## Danio rerio hspb1, Heat shock protein beta-1

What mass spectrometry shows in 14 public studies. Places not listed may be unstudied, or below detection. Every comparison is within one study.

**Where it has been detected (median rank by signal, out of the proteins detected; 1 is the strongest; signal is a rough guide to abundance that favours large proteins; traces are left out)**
  ventricle — no. 71 of 5000 (1 study)
  atrium — no. 73 of 5300 (1 study)
  heart atrium — no. 36 of 830 (1 study)
  heart — no. 54 of 1200 (1 study)
  heart ventricle — no. 75 of 440 (1 study)
  eye — no. 220 of 1700 (2 studies, 140 to 290)
  larval trunk — no. 650 of 5700 (1 study)
  larva — no. 440 of 1300 (1 study)
  embryo — no. 520 of 1500 (1 study)
  endothelial cells — no. 600 of 2000 (1 study)
  liver — no. 2000 of 5200 (1 study)
  PAC2 cells — no. 3900 of 6400 (1 study)

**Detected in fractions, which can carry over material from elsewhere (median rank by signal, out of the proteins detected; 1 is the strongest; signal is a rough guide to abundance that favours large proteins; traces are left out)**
  lens, cortex — no. 66 of 1600 (1 study)
  lens, nucleus — no. 110 of 1500 (1 study)
  heart ventricle, decellularized extracellular matrix — no. 99 of 360 (1 study)
  skeletal muscle, mitochondria — no. 240 of 1100 (1 study)

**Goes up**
  day 14 (stationary phase) vs day 8 (exponential phase), in zebrafish PAC2 embryonic cell line cultured cells: 2.1-fold (n=4)
  day 28 (late stationary phase) vs day 4 (early exponential phase), in zebrafish PAC2 embryonic cell line cultured cells: 12-fold (n=3)
  day 18 (early stationary phase) vs day 7 (mid-exponential phase), in zebrafish PAC2 embryonic cell line cultured cells: 7.1-fold (n=3)